# ER membrane protein complex subunit 1 (EMC1), Gallus gallus [Q5ZL00]

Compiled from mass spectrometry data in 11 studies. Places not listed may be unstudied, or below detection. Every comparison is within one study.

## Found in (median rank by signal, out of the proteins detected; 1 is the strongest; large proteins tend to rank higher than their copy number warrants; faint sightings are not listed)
* midbrain	no. 220 of 5800 (1 study)
* bursa of Fabricius (Gallus gallus with Reticuloendotheliosis virus)	no. 690 of 5600 (1 study)
* DF-1 cells	no. 700 of 2800 (1 study)
* DT40 cells	no. 1000 of 5100 (2 studies, 790 to 1300)
* DF-1 cells (Gallus gallus with Infectious bursal disease virus)	no. 830 of 2900 (1 study)
* brain	no. 1400 of 6300 (1 study)
* chondrogenic micromass culture	no. 1600 of 5900 (1 study)
* liver	no. 1600 of 5300 (1 study)
* embryonic fibroblasts	no. 1500 of 2300 (1 study)

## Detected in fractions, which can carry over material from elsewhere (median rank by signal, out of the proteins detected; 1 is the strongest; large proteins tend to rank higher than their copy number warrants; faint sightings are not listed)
* pectoralis major muscle, sarcoplasmic reticulum	no. 280 of 1700 (1 study)

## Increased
* chondrogenic micromass cultures from chicken embryonic limb bud chondroprogenitor cells | day 15 vs day 1 of chondrogenic culture | 2× (n=3)

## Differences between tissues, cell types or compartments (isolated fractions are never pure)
* Gallus gallus embryo cells | migrasomes (collagen) vs cell body | 3.9× higher (n=3)
* Gallus gallus embryo cells | migrasomes (trypsin) vs cell body | 3× higher (n=2)